Title: Middle-sized size-exclusion subpopulation versus bulk small extracellular vesicles from human cardiac progenitor cells

Human cardiac progenitor cells released small extracellular vesicles into serum-free medium. These vesicles were isolated and then fractionated by size-exclusion chromatography into three size pools. The middle-sized pool is compared here with the unfractionated vesicle preparation.

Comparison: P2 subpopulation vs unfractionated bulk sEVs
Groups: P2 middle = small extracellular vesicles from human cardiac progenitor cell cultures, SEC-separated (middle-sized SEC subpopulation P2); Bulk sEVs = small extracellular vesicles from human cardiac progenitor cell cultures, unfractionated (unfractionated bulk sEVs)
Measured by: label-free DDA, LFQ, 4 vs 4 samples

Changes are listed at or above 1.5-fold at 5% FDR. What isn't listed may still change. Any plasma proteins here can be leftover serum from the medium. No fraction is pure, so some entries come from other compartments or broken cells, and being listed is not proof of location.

Of 773 proteins compared, 159 were higher and 105 lower in “P2 middle” than in “Bulk sEVs”.

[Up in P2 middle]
gene name	description	fold	same direction in
LAMA1	Laminin subunit alpha-1	9x	4/4
TSPAN4	Tetraspanin-4	9x	3/3
MVB12B	Multivesicular body subunit 12B	7.2x	4/4
VPS37B	Vacuolar protein sorting-associated protein 37B	6.9x	4/4
FLOT1	Flotillin-1	6.5x	4/4
SNX33	Sorting nexin-33	6x	4/4
TSG101	Tumor susceptibility gene 101 protein	6x	4/4
MVB12A	Multivesicular body subunit 12A	5.9x	4/4
VPS25	Vacuolar protein-sorting-associated protein 25	5.7x	4/4
VWF	von Willebrand factor	5.5x	4/4
ARRDC1	Arrestin domain-containing protein 1	5.3x	4/4
PLSCR3	Phospholipid scramblase 3	5x	4/4
VPS28	Vacuolar protein sorting-associated protein 28 homolog	4.7x	4/4
SRGN	Serglycin	4.6x	4/4
TOLLIP	Toll-interacting protein	4.5x	4/4
CEMIP2	Cell surface hyaluronidase CEMIP2	4.3x	4/4
SDCBP	Syntenin-1	4.3x	4/4
CD81	CD81 antigen	4.1x	4/4
ARL8B/ARL8A	ADP-ribosylation factor-like protein 8B	4x	4/4
ATP2C1	Calcium-transporting ATPase type 2C member 1	4x	4/4
PDCD6	Programmed cell death protein 6	4x	4/4
VPS37C	Vacuolar protein sorting-associated protein 37C	4x	4/4
FLOT2	Flotillin-2	4x	4/4
CD9	CD9 antigen	3.9x	4/4
DIP2B	Disco-interacting protein 2 homolog B	3.8x	4/4
TOM1L1	TOM1-like protein 1	3.7x	4/4
MYCT1	Myc target protein 1	3.7x	4/4
PEF1	Peflin	3.5x	4/4
VWA1	von Willebrand factor A domain-containing protein 1	3.5x	4/4
BRWD1	Bromodomain and WD repeat-containing protein 1	3.5x	4/4
PTTG1IP	Pituitary tumor-transforming gene 1 protein-interacting protein	3.5x	4/4
PDCD6IP	Programmed cell death 6-interacting protein	3.4x	4/4
AGRN	Agrin	3.3x	4/4
NUMA1	Nuclear mitotic apparatus protein 1	3.3x	3/3
NEDD4	E3 ubiquitin-protein ligase NEDD4	3.3x	4/4
MYOF	Myoferlin	3.3x	4/4
SCARB2	Lysosome membrane protein 2	3.3x	4/4
MAMDC2	MAM domain-containing protein 2	3.2x	4/4
TTYH3	Protein tweety homolog 3	3.2x	4/4
NID1	Nidogen-1	3.1x	4/4
TSPAN5	Tetraspanin-5	3.1x	4/4
LAMA5	Laminin subunit alpha-5	3.1x	4/4
TNC	Tenascin	3.1x	4/4
SLC44A1	Choline transporter-like protein 1	3x	4/4
EVA1B	Protein eva-1 homolog B	3x	4/4
LAMA4	Laminin subunit alpha-4	3x	4/4
HSPG2	Basement membrane-specific heparan sulfate proteoglycan core protein	2.9x	4/4
COL18A1	Collagen alpha-1(XVIII) chain	2.9x	4/4
TSPAN9	Tetraspanin-9	2.9x	4/4
WBP2	WW domain-binding protein 2	2.9x	4/4
LYN	Tyrosine-protein kinase Lyn	2.9x	3/3
NID2	Nidogen-2	2.8x	4/4
SLC44A2	Choline transporter-like protein 2	2.8x	4/4
SSC5D	Soluble scavenger receptor cysteine-rich domain-containing protein SSC5D	2.8x	4/4
TNFRSF10B	Tumor necrosis factor receptor superfamily member 10B	2.8x	4/4
LAMB2	Laminin subunit beta-2	2.8x	4/4
CAPN5	Calpain-5	2.8x	4/4
BROX	BRO1 domain-containing protein BROX	2.8x	4/4
DMBT1	Scavenger receptor cysteine-rich domain-containing protein DMBT1	2.7x	4/4
BMPER	BMP-binding endothelial regulator protein	2.7x	4/4
TSPAN14	Tetraspanin-14	2.7x	4/4
CHMP4B	Charged multivesicular body protein 4b	2.7x	4/4
RAP2C	Ras-related protein Rap-2c	2.7x	4/4
DNAJA1	DnaJ homolog subfamily A member 1	2.7x	4/4
IGSF8	Immunoglobulin superfamily member 8	2.7x	4/4
FMNL2	Formin-like protein 2	2.6x	4/4
KIRREL1	Kin of IRRE-like protein 1	2.6x	4/4
EVA1A	Protein eva-1 homolog A	2.6x	4/4
ATP6V0D1	V-type proton ATPase subunit d 1	2.5x	4/4
PLAUR	Urokinase plasminogen activator surface receptor	2.5x	4/4
TOM1	Target of Myb1 membrane trafficking protein	2.5x	4/4
EHD2	EH domain-containing protein 2	2.5x	4/4
PTGFRN	Prostaglandin F2 receptor negative regulator	2.4x	4/4
RAP2B	Ras-related protein Rap-2b	2.4x	4/4
ADAM9	Disintegrin and metalloproteinase domain-containing protein 9	2.3x	4/4
TTN	Titin	2.3x	3/3
LAMC1	Laminin subunit gamma-1	2.3x	4/4
ITGA4	Integrin alpha-4	2.3x	4/4
MITD1	MIT domain-containing protein 1	2.3x	4/4
UBASH3B	Ubiquitin-associated and SH3 domain-containing protein B	2.3x	3/3
LAMB1	Laminin subunit beta-1	2.3x	4/4
MAP4K4	Mitogen-activated protein kinase kinase kinase kinase 4	2.3x	4/4
COL3A1	Collagen alpha-1(III) chain	2.3x	4/4
SH3GL1	Endophilin-A2	2.3x	4/4
VPS4B	Vacuolar protein sorting-associated protein 4B	2.3x	4/4
COL6A2	Collagen alpha-2(VI) chain	2.2x	4/4
LAMTOR1	Ragulator complex protein LAMTOR1	2.2x	4/4
MRGPRF	Mas-related G-protein coupled receptor member F	2.2x	4/4
SRI	Sorcin	2.2x	4/4
COL6A1	Collagen alpha-1(VI) chain	2.2x	4/4
DNAJA2	DnaJ homolog subfamily A member 2	2.2x	4/4
ADGRE5	Adhesion G protein-coupled receptor E5	2.1x	4/4
ITGA5	Integrin alpha-5	2.1x	4/4
ABCA1	Phospholipid-transporting ATPase ABCA1	2.1x	4/4
ADAM10	Disintegrin and metalloproteinase domain-containing protein 10	2.1x	4/4
CD63	CD63 antigen	2.1x	4/4
CPNE2	Copine-2	2.1x	4/4
EFNB1	Ephrin-B1	2.1x	4/4
TPBG	Trophoblast glycoprotein	2.1x	4/4
F11R	Junctional adhesion molecule A	2.1x	4/4
IL6ST	Interleukin-6 receptor subunit beta	2x	3/3
AXL	Tyrosine-protein kinase receptor UFO	2x	4/4
ITCH	E3 ubiquitin-protein ligase Itchy homolog	2x	4/4
UBC/UBB/UBA52	Polyubiquitin-C	2x	4/4
COL1A2	Collagen alpha-2(I) chain	2x	4/4
ANXA11	Annexin A11	2x	4/4
CD200	OX-2 membrane glycoprotein	2x	4/4
F3	Tissue factor	2x	4/4
SCAMP3	Secretory carrier-associated membrane protein 3	2x	4/4
ITGA6	Integrin alpha-6	2x	4/4
GGT5	Glutathione hydrolase 5 proenzyme	2x	4/4
MFGE8	Lactadherin	2x	4/4
EMILIN1	EMILIN-1	2x	4/4
CSPG4	Chondroitin sulfate proteoglycan 4	2x	4/4
COL12A1	Collagen alpha-1(XII) chain	2x	4/4
LHFPL2	LHFPL tetraspan subfamily member 2 protein	2x	4/4
ITGB5	Integrin beta-5	1.9x	4/4
LAMP1	Lysosome-associated membrane glycoprotein 1	1.9x	4/4
RAB10	Ras-related protein Rab-10	1.9x	4/4
HEG1	Protein HEG homolog 1	1.9x	4/4
TUBA4A	Tubulin alpha-4A chain	1.9x	4/4
CHMP2A	Charged multivesicular body protein 2a	1.9x	4/4
VPS4A	Vacuolar protein sorting-associated protein 4A	1.9x	4/4
EPHB4	Ephrin type-B receptor 4	1.9x	2/2
TSPAN6	Tetraspanin-6	1.9x	4/4
CPNE3	Copine-3	1.8x	4/4
SLC38A2	Sodium-coupled neutral amino acid symporter 2	1.8x	4/4
CD109	CD109 antigen	1.8x	4/4
COL6A3	Collagen alpha-3(VI) chain	1.8x	4/4
GPC6	Glypican-6	1.8x	4/4
RAB21	Ras-related protein Rab-21	1.8x	3/3
EEA1	Early endosome antigen 1	1.8x	4/4
EHD3	EH domain-containing protein 3	1.7x	3/3
RAP1B/RAP1BL	Ras-related protein Rap-1b	1.7x	4/4
ITGAV	Integrin alpha-V	1.7x	4/4
ANXA7	Annexin A7	1.7x	4/4
ENG	Endoglin	1.7x	4/4
TFRC	Transferrin receptor protein 1	1.7x	4/4
HAPLN1	Hyaluronan and proteoglycan link protein 1	1.7x	4/4
SLC7A2	Cationic amino acid transporter 2	1.7x	4/4
FAM234A	Protein FAM234A	1.7x	4/4
ITGA3	Integrin alpha-3	1.7x	4/4
P4HA1	Prolyl 4-hydroxylase subunit alpha-1	1.7x	4/4
RAB7A	Ras-related protein Rab-7a	1.7x	4/4
PECAM1	Platelet endothelial cell adhesion molecule	1.7x	4/4
LRRC17	Leucine-rich repeat-containing protein 17	1.6x	4/4
PROCR	Endothelial protein C receptor	1.6x	4/4
CACNA2D1	Voltage-dependent calcium channel subunit alpha-2/delta-1	1.6x	4/4
HAPLN3	Hyaluronan and proteoglycan link protein 3	1.6x	4/4
EHD1	EH domain-containing protein 1	1.6x	4/4
EHD4	EH domain-containing protein 4	1.6x	4/4
ICAM1	Intercellular adhesion molecule 1	1.6x	4/4
EPHB2	Ephrin type-B receptor 2	1.5x	4/4

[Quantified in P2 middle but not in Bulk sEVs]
gene	description	replicates detected
LAMP2	Lysosome-associated membrane glycoprotein 2	4/4
NPC1	NPC intracellular cholesterol transporter 1	4/4
FMNL3	Formin-like protein 3	4/4
PLEKHB2	Pleckstrin homology domain-containing family B member 2	4/4
ACP2	Lysosomal acid phosphatase	4/4
PTPRF	Receptor-type tyrosine-protein phosphatase F	4/4

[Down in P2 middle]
gene	description	fold	same direction in
MARCKS	Myristoylated alanine-rich C-kinase substrate	12x	3/3
FLNC	Filamin-C	8.1x	3/3
SLIT2	Slit homolog 2 protein	7.3x	2/2
APP	Amyloid-beta precursor protein	4.6x	4/4
FBN2	Fibrillin-2	4.3x	4/4
TMSB4X	Thymosin beta-4	4.3x	4/4
FBN1	Fibrillin-1	4.1x	4/4
CFH	Complement factor H	4.1x	3/3
BASP1	Brain acid soluble protein 1	3.9x	4/4
AHNAK	Neuroblast differentiation-associated protein AHNAK	3.9x	4/4
PCOLCE	Procollagen C-endopeptidase enhancer 1	3.8x	4/4
LTBP2	Latent-transforming growth factor beta-binding protein 2	3.5x	4/4
PAPPA	Pappalysin-1	3.4x	4/4
PAM	Peptidyl-glycine alpha-amidating monooxygenase	3.1x	2/2
TIMP2	Metalloproteinase inhibitor 2	3x	3/3
THBS1	Thrombospondin-1	3x	4/4
RPL5	Large ribosomal subunit protein uL18	3x	4/4
TMSB10	Thymosin beta-10	3x	2/2
TPM4	Tropomyosin alpha-4 chain	2.8x	4/4
YWHAE	14-3-3 protein epsilon	2.7x	4/4
SPARC	SPARC	2.7x	4/4
RPL13	Large ribosomal subunit protein eL13	2.7x	4/4
ATP2B4	Plasma membrane calcium-transporting ATPase 4	2.6x	4/4
CCDC80	Coiled-coil domain-containing protein 80	2.6x	4/4
RPL18	Large ribosomal subunit protein eL18	2.5x	4/4
C1R	Complement C1r subcomponent	2.4x	4/4
YWHAB	14-3-3 protein beta/alpha	2.4x	4/4
EFEMP1	EGF-containing fibulin-like extracellular matrix protein 1	2.4x	4/4
CLSTN1	Calsyntenin-1	2.3x	2/2
PLS3	Plastin-3	2.3x	3/3
PHGDH	D-3-phosphoglycerate dehydrogenase	2.2x	3/3
EFEMP2	EGF-containing fibulin-like extracellular matrix protein 2	2.2x	4/4
GPI	Glucose-6-phosphate isomerase	2.2x	4/4
PGAM1/PGAM2	Phosphoglycerate mutase 1	2.2x	4/4
PPA1	Inorganic pyrophosphatase	2.1x	2/2
MMP2	72 kDa type IV collagenase	2.1x	4/4
H3-7	Histone H3-7	2.1x	4/4
SDF4	45 kDa calcium-binding protein	2.1x	2/2
DCN	Decorin	2.1x	4/4
NME2/NME2P1	Nucleoside diphosphate kinase B	2x	4/4
FSTL1	Follistatin-related protein 1	2x	4/4
EGFR	Epidermal growth factor receptor	2x	4/4
FBLN1	Fibulin-1	2x	4/4
SND1	Staphylococcal nuclease domain-containing protein 1	2x	3/3
SRPX	Sushi repeat-containing protein SRPX	2x	4/4
FSCN1	Fascin	2x	2/2
PSMD2	26S proteasome non-ATPase regulatory subunit 2	2x	3/3
YWHAZ	14-3-3 protein zeta/delta	2x	4/4
DSTN	Destrin	1.9x	4/4
LTBP1	Latent-transforming growth factor beta-binding protein 1	1.9x	4/4
S100A11	Protein S100-A11	1.9x	3/3
THBS2	Thrombospondin-2	1.9x	4/4
CLEC11A	C-type lectin domain family 11 member A	1.9x	4/4
TGFB2	Transforming growth factor beta-2 proprotein	1.9x	4/4
COL4A2	Collagen alpha-2(IV) chain	1.9x	4/4
COL16A1	Collagen alpha-1(XVI) chain	1.9x	3/3
MYL6	Myosin light polypeptide 6	1.9x	4/4
MGAT5	Alpha-1,6-mannosylglycoprotein 6-beta-N-acetylglucosaminyltransferase A	1.9x	4/4
HSPA9	Stress-70 protein, mitochondrial	1.9x	3/3
HSP90B1	Endoplasmin	1.9x	4/4
ARPC1B	Actin-related protein 2/3 complex subunit 1B	1.9x	3/3
MIF	Macrophage migration inhibitory factor	1.8x	4/4
RAB11B/RAB11A	Ras-related protein Rab-11B	1.8x	4/4
RANGAP1	Ran GTPase-activating protein 1	1.8x	2/2
HSPA5	Endoplasmic reticulum chaperone BiP	1.8x	4/4
ARPC4	Actin-related protein 2/3 complex subunit 4	1.8x	2/2
HLA-A	HLA class I histocompatibility antigen, A alpha chain	1.8x	4/4
TPT1	Translationally-controlled tumor protein	1.8x	2/2
YWHAQ	14-3-3 protein theta	1.7x	4/4
PODN	Podocan	1.7x	4/4
PRDX1	Peroxiredoxin-1	1.7x	4/4
CALM3/CALM2/CALM1	Calmodulin-3	1.7x	4/4
TXN	Thioredoxin	1.7x	4/4
CFL1	Cofilin-1	1.7x	4/4
NAP1L1	Nucleosome assembly protein 1-like 1	1.7x	4/4
TPI1	Triosephosphate isomerase	1.7x	4/4
PXDN	Peroxidasin homolog	1.7x	4/4
ARHGDIA	Rho GDP-dissociation inhibitor 1	1.7x	4/4
OLFML3	Olfactomedin-like protein 3	1.7x	4/4
VCL	Vinculin	1.7x	4/4
CHST14	Carbohydrate sulfotransferase 14	1.7x	4/4
FN1	Fibronectin	1.7x	4/4
NAPA	Alpha-soluble NSF attachment protein	1.7x	3/3
ENO1	Alpha-enolase	1.7x	4/4
PAICS	Bifunctional phosphoribosylaminoimidazole carboxylase/phosphoribosylaminoimidazole succinocarboxamide synthetase	1.6x	4/4
HSP90AB1	Heat shock protein HSP 90-beta	1.6x	4/4
MFAP2	Microfibrillar-associated protein 2	1.6x	4/4
COPB2	Coatomer subunit beta'	1.6x	4/4
ALDOA	Fructose-bisphosphate aldolase A	1.6x	4/4
EEF2	Elongation factor 2	1.6x	4/4
EIF2S3/EIF2S3B	Eukaryotic translation initiation factor 2 subunit 3	1.6x	4/4
PFN1	Profilin-1	1.5x	4/4
P3H1	Prolyl 3-hydroxylase 1	1.5x	3/3
TLN1	Talin-1	1.5x	4/4
HSP90AA1	Heat shock protein HSP 90-alpha	1.5x	4/4
PCBP1	Poly(rC)-binding protein 1	1.5x	4/4
LGALS1	Galectin-1	1.5x	4/4
TPST1	Protein-tyrosine sulfotransferase 1	1.5x	4/4
WDR1	WD repeat-containing protein 1	1.5x	4/4
LDHA	L-lactate dehydrogenase A chain	1.5x	4/4
ANXA5	Annexin A5	1.5x	4/4
EIF5A/EIF5AL1/EIF5A2	Eukaryotic translation initiation factor 5A-1	1.5x	4/4
ACTG1	Actin, cytoplasmic 2	1.5x	4/4
ANXA2/ANXA2P2	Annexin A2	1.5x	4/4
RPS6	Small ribosomal subunit protein eS6	1.5x	4/4

The middle-sized pool is enriched in ESCRT components (TSG101, VPS25, VPS28, VPS37B/C, MVB12A/B), the tetraspanins CD9, CD81 and TSPAN4, flotillins, syntenin-1 and ARRDC1. LAMP2 was quantified here but not consistently in the bulk vesicles. This profile is typical of endosome-derived exosomes.